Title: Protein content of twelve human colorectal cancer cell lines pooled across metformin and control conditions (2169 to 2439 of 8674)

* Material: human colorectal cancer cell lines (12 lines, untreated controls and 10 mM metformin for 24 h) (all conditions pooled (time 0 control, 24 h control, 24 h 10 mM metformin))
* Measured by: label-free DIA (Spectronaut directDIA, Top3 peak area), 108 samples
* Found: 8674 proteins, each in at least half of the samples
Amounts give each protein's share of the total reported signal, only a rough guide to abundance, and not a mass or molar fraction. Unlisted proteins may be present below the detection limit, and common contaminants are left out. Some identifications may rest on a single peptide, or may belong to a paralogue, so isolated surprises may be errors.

Gene	Protein name	Share (ppm)	Seen in
TEX264	Testis-expressed protein 264	69	108/108
GPATCH3	G patch domain-containing protein 3	69	96/108
BLNK	B-cell linker protein	69	101/108
PTMS	Parathymosin	69	107/108
PSMD9	26S proteasome non-ATPase regulatory subunit 9	68	108/108
NT5C2	Cytosolic purine 5'-nucleotidase	68	108/108
FN3K	Fructosamine-3-kinase	68	108/108
GTF2IRD1	General transcription factor II-I repeat domain-containing protein 1	68	107/108
WDR3	WD repeat-containing protein 3	68	108/108
MRPS23	Small ribosomal subunit protein mS23	68	108/108
RPL39/RPL39P5	Large ribosomal subunit protein eL39	68	108/108
SSH3	Protein phosphatase Slingshot homolog 3	68	108/108
PRXL2A	Peroxiredoxin-like 2A	68	104/108
CLPP	ATP-dependent Clp protease proteolytic subunit, mitochondrial	68	108/108
GABARAPL2	Gamma-aminobutyric acid receptor-associated protein-like 2	68	108/108
SEMA4B	Semaphorin-4B	68	108/108
SERPINB9	Serpin B9	68	104/108
DDAH2	Putative hydrolase DDAH2	68	108/108
XPO4	Exportin-4	68	108/108
CPS1	Carbamoyl-phosphate synthase [ammonia], mitochondrial	68	108/108
HOXB9	Homeobox protein Hox-B9	68	108/108
SAP18	Histone deacetylase complex subunit SAP18	68	108/108
ACACA	Acetyl-CoA carboxylase 1	68	108/108
CNTN4	Contactin-4	68	98/108
NIT1	Deaminated glutathione amidase	68	108/108
KNTC1	Kinetochore-associated protein 1	68	108/108
GBF1	Golgi-specific brefeldin A-resistance guanine nucleotide exchange factor 1	68	108/108
UBE2O	(E3-independent) E2 ubiquitin-conjugating enzyme	68	108/108
TMEM126A	Transmembrane protein 126A	68	108/108
DDX47	Probable ATP-dependent RNA helicase DDX47	67	108/108
NECAP1	Adaptin ear-binding coat-associated protein 1	67	108/108
CGN	Cingulin	67	106/108
SLC25A23	Mitochondrial adenyl nucleotide antiporter SLC25A23	67	95/108
ZFR	Zinc finger RNA-binding protein	67	108/108
C1orf52	UPF0690 protein C1orf52	67	108/108
KLC4	Kinesin light chain 4	67	108/108
VPS29	Vacuolar protein sorting-associated protein 29	67	108/108
MYO6	Unconventional myosin-VI	67	108/108
CLPX	ATP-dependent clpX-like chaperone, mitochondrial	67	108/108
PYCARD	Apoptosis-associated speck-like protein containing a CARD	67	92/108
LARP4B	La-related protein 4B	67	108/108
ZC3H18	Zinc finger CCCH domain-containing protein 18	67	108/108
PLRG1	Pleiotropic regulator 1	67	108/108
CDK6	Cyclin-dependent kinase 6	67	108/108
GRPEL1	GrpE protein homolog 1, mitochondrial	67	108/108
ATP5MJ	ATP synthase F(0) complex subunit j, mitochondrial	67	108/108
RFC3	Replication factor C subunit 3	67	108/108
WDR43	WD repeat-containing protein 43	67	108/108
LPP	Lipoma-preferred partner	67	108/108
HEBP2	Heme-binding protein 2	67	108/108
RASSF9	Ras association domain-containing protein 9	67	108/108
CHMP3	Charged multivesicular body protein 3	67	108/108
ZMPSTE24	CAAX prenyl protease 1 homolog	67	108/108
KAT7	Histone acetyltransferase KAT7	66	108/108
TSSC4	U5 small nuclear ribonucleoprotein TSSC4	66	108/108
ZBTB25	Zinc finger and BTB domain-containing protein 25	66	108/108
GNA11	Guanine nucleotide-binding protein subunit alpha-11	66	108/108
NDUFA8	NADH dehydrogenase [ubiquinone] 1 alpha subcomplex subunit 8	66	108/108
HMOX2	Heme oxygenase 2	66	108/108
SUPT4H1	Transcription elongation factor SPT4	66	108/108
POSTN	Periostin	66	108/108
AGK	Acylglycerol kinase, mitochondrial	66	99/108
PELI1	E3 ubiquitin-protein ligase pellino homolog 1	66	103/108
NACC1	Nucleus accumbens-associated protein 1	66	108/108
MRPS28	Small ribosomal subunit protein bS1m	66	108/108
RAB41	Ras-related protein Rab-41	66	107/108
FTH1	Ferritin heavy chain	66	108/108
PPIL3	Peptidyl-prolyl cis-trans isomerase-like 3	66	108/108
GOLPH3	Golgi phosphoprotein 3	66	108/108
TKFC	Triokinase/FMN cyclase	66	108/108
ADAM9	Disintegrin and metalloproteinase domain-containing protein 9	66	108/108
YY1	Transcriptional repressor protein YY1	66	108/108
CETN2	Centrin-2	66	108/108
CXADR	Coxsackievirus and adenovirus receptor	66	100/108
JTB	Protein JTB	66	108/108
PDS5B	Sister chromatid cohesion protein PDS5 homolog B	66	108/108
MAP2K2	Dual specificity mitogen-activated protein kinase kinase 2	66	108/108
NUP54	Nucleoporin p54	66	108/108
SUPT6H	Transcription elongation factor SPT6	66	108/108
SUGP1	SURP and G-patch domain-containing protein 1	66	108/108
POLR2A	DNA-directed RNA polymerase II subunit RPB1	66	108/108
NDUFS6	NADH dehydrogenase [ubiquinone] iron-sulfur protein 6, mitochondrial	65	108/108
ATAD1	Outer mitochondrial transmembrane helix translocase	65	108/108
ARL6IP4	ADP-ribosylation factor-like protein 6-interacting protein 4	65	108/108
PRTFDC1	Phosphoribosyltransferase domain-containing protein 1	65	108/108
ACOX1	Peroxisomal acyl-coenzyme A oxidase 1	65	108/108
PUM1	Pumilio homolog 1	65	108/108
GDPGP1	GDP-D-glucose phosphorylase 1	65	108/108
GTF2B	Transcription initiation factor IIB	65	108/108
CEP164	Centrosomal protein of 164 kDa	65	94/108
LAGE3	EKC/KEOPS complex subunit LAGE3	65	108/108
BUD31	Protein BUD31 homolog	65	108/108
KIF1C	Kinesin-like protein KIF1C	65	108/108
ATP6V1C1	V-type proton ATPase subunit C 1	65	108/108
DDRGK1	DDRGK domain-containing protein 1	65	108/108
FAHD1	Oxaloacetate tautomerase FAHD1, mitochondrial	65	108/108
HABP2	Factor VII-activating protease	65	108/108
TAP1	Antigen peptide transporter 1	65	108/108
H1-5	Histone H1.5	65	91/108
ELOVL1	Very long chain fatty acid elongase 1	65	108/108
CTPS2	CTP synthase 2	65	108/108
TFB2M	Dimethyladenosine transferase 2, mitochondrial	65	108/108
TXNIP	Thioredoxin-interacting protein	65	108/108
GTF3C4	General transcription factor 3C polypeptide 4	65	108/108
UFL1	E3 UFM1-protein ligase 1	65	108/108
AAGAB	Alpha- and gamma-adaptin-binding protein p34	65	108/108
TRIP10	Cdc42-interacting protein 4	65	108/108
SAP30BP	SAP30-binding protein	65	108/108
AMPH	Amphiphysin	64	107/108
SEC24B	Protein transport protein Sec24B	64	107/108
CMC1	COX assembly mitochondrial protein homolog	64	108/108
PCYT1A	Choline-phosphate cytidylyltransferase A	64	108/108
SGK3	Serine/threonine-protein kinase Sgk3	64	108/108
TCP11L1	T-complex protein 11-like protein 1	64	108/108
AGTRAP	Type-1 angiotensin II receptor-associated protein	64	108/108
AATF	Protein AATF	64	108/108
ILVBL	2-hydroxyacyl-CoA lyase 2	64	108/108
ADD3	Gamma-adducin	64	108/108
UBAP2	Ubiquitin-associated protein 2	64	108/108
TFAP4	Transcription factor AP-4	64	108/108
UNC93B1	Protein unc-93 homolog B1	64	107/108
NDUFA12	NADH dehydrogenase [ubiquinone] 1 alpha subcomplex subunit 12	64	108/108
NUP210	Nuclear pore membrane glycoprotein 210	64	106/108
SIGMAR1	Sigma non-opioid intracellular receptor 1	64	108/108
SELENOI	Ethanolaminephosphotransferase 1	64	103/108
RAPGEF6	Rap guanine nucleotide exchange factor 6	64	108/108
DIABLO	Diablo IAP-binding mitochondrial protein	64	108/108
SPRYD4	SPRY domain-containing protein 4	64	108/108
XRCC4	DNA repair protein XRCC4	64	108/108
AXL	Tyrosine-protein kinase receptor UFO	64	107/108
ABI1	Abl interactor 1	64	108/108
FNTA	Protein farnesyltransferase/geranylgeranyltransferase type-1 subunit alpha	64	108/108
MAN1B1	Endoplasmic reticulum mannosyl-oligosaccharide 1,2-alpha-mannosidase	64	108/108
SACM1L	Phosphatidylinositol-3-phosphatase SAC1	64	108/108
NDUFS7	NADH dehydrogenase [ubiquinone] iron-sulfur protein 7, mitochondrial	64	108/108
MVD	Diphosphomevalonate decarboxylase	64	108/108
PSMB9	Proteasome subunit beta type-9	63	108/108
NIF3L1	NIF3-like protein 1	63	108/108
CLIP1	CAP-Gly domain-containing linker protein 1	63	108/108
FAM98B	Protein FAM98B	63	108/108
TRMT1	tRNA (guanine(26)-N(2))-dimethyltransferase	63	108/108
DHRS4	Dehydrogenase/reductase SDR family member 4	63	108/108
MRPS5	Small ribosomal subunit protein uS5m	63	108/108
PSMG1	Proteasome assembly chaperone 1	63	108/108
THEM6	Protein THEM6	63	108/108
PITRM1	Presequence protease, mitochondrial	63	108/108
CSK	Tyrosine-protein kinase CSK	63	108/108
INPP5F	Phosphatidylinositide phosphatase SAC2	63	108/108
DDX19A	ATP-dependent RNA helicase DDX19A	63	108/108
EPS8	Epidermal growth factor receptor kinase substrate 8	63	108/108
RER1	Protein RER1	63	108/108
CUL2	Cullin-2	63	108/108
UBE2D1	Ubiquitin-conjugating enzyme E2 D1	63	108/108
DDX3Y	ATP-dependent RNA helicase DDX3Y	63	99/108
PPL	Periplakin	63	108/108
TUBA1C	Tubulin alpha-1C chain	63	108/108
DBN1	Drebrin	63	107/108
PICALM	Phosphatidylinositol-binding clathrin assembly protein	63	108/108
CPOX	Oxygen-dependent coproporphyrinogen-III oxidase, mitochondrial	63	108/108
RBBP9	Serine hydrolase RBBP9	63	107/108
SEH1L	Nucleoporin SEH1	63	108/108
LSR	Lipolysis-stimulated lipoprotein receptor	63	106/108
ASH2L	Set1/Ash2 histone methyltransferase complex subunit ASH2	63	108/108
RTF1	RNA polymerase-associated protein RTF1 homolog	63	108/108
MRPS31	Small ribosomal subunit protein mS31	63	108/108
KIF13A	Kinesin-like protein KIF13A	63	106/108
MYADM	Myeloid-associated differentiation marker	63	108/108
MCMBP	Mini-chromosome maintenance complex-binding protein	63	108/108
CRK	Adapter molecule crk	63	108/108
ZC3H11A	Zinc finger CCCH domain-containing protein 11A	63	108/108
CYB5A	Cytochrome b5	63	108/108
STK4	Serine/threonine-protein kinase 4	63	108/108
RRP1B	Ribosomal RNA processing protein 1 homolog B	63	108/108
GALK2	N-acetylgalactosamine kinase	63	108/108
DCTN3	Dynactin subunit 3	63	108/108
NAA25	N-alpha-acetyltransferase 25, NatB auxiliary subunit	63	108/108
ME3	NADP-dependent malic enzyme, mitochondrial	63	108/108
FTL	Ferritin light chain	63	108/108
MRPL46	Large ribosomal subunit protein mL46	62	108/108
TSG101	Tumor susceptibility gene 101 protein	62	108/108
NDUFB9	NADH dehydrogenase [ubiquinone] 1 beta subcomplex subunit 9	62	108/108
ANKHD1	Ankyrin repeat and KH domain-containing protein 1	62	108/108
COPS2	COP9 signalosome complex subunit 2	62	108/108
POLE3	DNA polymerase epsilon subunit 3	62	108/108
IMP4	U3 small nucleolar ribonucleoprotein protein IMP4	62	108/108
NUDCD2	NudC domain-containing protein 2	62	108/108
ARL6IP5	PRA1 family protein 3	62	108/108
USP9X	Ubiquitin carboxyl-terminal hydrolase 9X	62	108/108
SCAF8	SR-related and CTD-associated factor 8	62	108/108
ILK	Scaffold protein ILK	62	108/108
SPINT1	Kunitz-type protease inhibitor 1	62	105/108
NTMT1	N-terminal Xaa-Pro-Lys N-methyltransferase 1	62	108/108
ECHDC1	Ethylmalonyl-CoA decarboxylase	62	108/108
KBTBD4	Kelch repeat and BTB domain-containing protein 4	62	108/108
SHC1	SHC-transforming protein 1	62	108/108
TK1	Thymidine kinase, cytosolic	62	108/108
RPEL1	Ribulose-phosphate 3-epimerase-like protein 1	62	108/108
EXOSC7	Exosome complex component RRP42	62	108/108
CHRAC1	Chromatin accessibility complex protein 1	62	108/108
MSI2	RNA-binding protein Musashi homolog 2	62	108/108
PITHD1	PITH domain-containing protein 1	62	108/108
SMCHD1	Structural maintenance of chromosomes flexible hinge domain-containing protein 1	62	108/108
NOL6	Nucleolar protein 6	62	108/108
SEC24A	Protein transport protein Sec24A	61	108/108
TSPAN13	Tetraspanin-13	61	108/108
TARS2	Threonine--tRNA ligase, mitochondrial	61	108/108
RANBP3	Ran-binding protein 3	61	108/108
PITPNA	Phosphatidylinositol transfer protein alpha isoform	61	108/108
ABCD3	ATP-binding cassette sub-family D member 3	61	108/108
ECPAS	Proteasome adapter and scaffold protein ECM29	61	108/108
UBXN7	UBX domain-containing protein 7	61	108/108
PTPRF	Receptor-type tyrosine-protein phosphatase F	61	108/108
A1BG	Alpha-1B-glycoprotein	61	108/108
AMPD2	AMP deaminase 2	61	108/108
SLC25A4	ADP/ATP translocase 1	61	108/108
NDUFA10	NADH dehydrogenase [ubiquinone] 1 alpha subcomplex subunit 10, mitochondrial	61	108/108
FARP2	FERM, ARHGEF and pleckstrin domain-containing protein 2	61	108/108
PRKACA	cAMP-dependent protein kinase catalytic subunit alpha	61	108/108
HKDC1	Hexokinase HKDC1	61	108/108
CARM1	Histone-arginine methyltransferase CARM1	61	108/108
PPP6C	Serine/threonine-protein phosphatase 6 catalytic subunit	61	108/108
EXOC4	Exocyst complex component 4	61	108/108
AKR7A3	Aldo-keto reductase family 7 member A3	61	108/108
CREB1	Cyclic AMP-responsive element-binding protein 1	61	108/108
HTRA2	Serine protease HTRA2, mitochondrial	61	108/108
NDUFAB1	Acyl carrier protein, mitochondrial	61	108/108
DDX43	Probable ATP-dependent RNA helicase DDX43	61	108/108
TMEM63A	Mechanosensitive cation channel TMEM63A	61	108/108
LRRFIP2	Leucine-rich repeat flightless-interacting protein 2	61	108/108
YKT6	Synaptobrevin homolog YKT6	61	108/108
ESRP1	Epithelial splicing regulatory protein 1	61	105/108
NRDC	Nardilysin	61	108/108
POLD1	DNA polymerase delta catalytic subunit	60	108/108
PACSIN3	Protein kinase C and casein kinase substrate in neurons protein 3	60	107/108
PFKFB2	6-phosphofructo-2-kinase/fructose-2,6-bisphosphatase 2	60	108/108
CHAMP1	Chromosome alignment-maintaining phosphoprotein 1	60	108/108
MRPL54	Large ribosomal subunit protein mL54	60	108/108
THG1L	Probable tRNA(His) guanylyltransferase	60	108/108
MRPL2	Large ribosomal subunit protein uL2m	60	108/108
SCCPDH	Saccharopine dehydrogenase-like oxidoreductase	60	108/108
GALM	Galactose mutarotase	60	108/108
RABGGTA	Geranylgeranyl transferase type-2 subunit alpha	60	108/108
SCYL2	SCY1-like protein 2	60	108/108
BRIX1	Ribosome biogenesis protein BRX1 homolog	60	108/108
ALKBH4	Alpha-ketoglutarate-dependent dioxygenase alkB homolog 4	60	108/108
DMXL1	DmX-like protein 1	60	108/108
HCCS	Holocytochrome c-type synthase	60	108/108
DNAJC11	DnaJ homolog subfamily C member 11	60	108/108
A2ML1	Alpha-2-macroglobulin-like protein 1	60	108/108
AKR1C3	Aldo-keto reductase family 1 member C3	60	88/108
AAMP	Angio-associated migratory cell protein	60	108/108
MPHOSPH10	U3 small nucleolar ribonucleoprotein protein MPP10	60	108/108
MAIP1	m-AAA protease-interacting protein 1, mitochondrial	60	108/108
H1-4	Histone H1.4	60	108/108
ACYP1	Acylphosphatase-1	60	108/108
IGBP1	Immunoglobulin-binding protein 1	60	108/108
EMC2	ER membrane protein complex subunit 2	60	108/108
ATP6AP1	V-type proton ATPase subunit S1	60	108/108
SERF2	Small EDRK-rich factor 2	60	107/108
CTNNA2	Catenin alpha-2	60	108/108
ERGIC1	Endoplasmic reticulum-Golgi intermediate compartment protein 1	60	108/108
TIMM17B	Mitochondrial import inner membrane translocase subunit Tim17-B	60	108/108
MACROH2A2	Core histone macro-H2A.2	60	108/108
PCYOX1	Prenylcysteine oxidase 1	60	108/108
MRPL14	Large ribosomal subunit protein uL14m	60	108/108
REEP5	Receptor expression-enhancing protein 5	59	108/108
WDR75	WD repeat-containing protein 75	59	108/108
FABP3	Fatty acid-binding protein, heart	59	95/108
BIN1	Myc box-dependent-interacting protein 1	59	108/108
MRPL44	Large ribosomal subunit protein mL44	59	108/108
PRP4K	Serine/threonine-protein kinase PRP4 homolog	59	108/108